Glutamate synthase (PF3D7_1435300) in Plasmodium falciparum

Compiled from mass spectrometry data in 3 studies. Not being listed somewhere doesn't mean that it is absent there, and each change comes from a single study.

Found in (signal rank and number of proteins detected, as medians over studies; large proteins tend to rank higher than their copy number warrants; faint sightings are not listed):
• stage V gametocytes [#860 of 2300 (1 study)]
• cultured cells [#2000 of 4100 (1 study)]
• asexual blood stage (Plasmodium falciparum with Homo sapiens) [#2700 of 5900 (1 study)]

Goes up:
• DPL deletion vs wild type, day 6 — Plasmodium falciparum IGP2 gametocytes in cultured human red blood cells — 2-fold (n=4)
• DPL deletion vs wild type, day 9 — Plasmodium falciparum IGP2 gametocytes in cultured human red blood cells — 2.5-fold (n=4)

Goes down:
• GID1 knockout vs wild type — Plasmodium falciparum parasites in cultured human red blood cells, whole cell lysate — 2.3-fold (n=5)
• GID2 knockout vs wild type — Plasmodium falciparum parasites in cultured human red blood cells, whole cell lysate — 3.6-fold (n=5)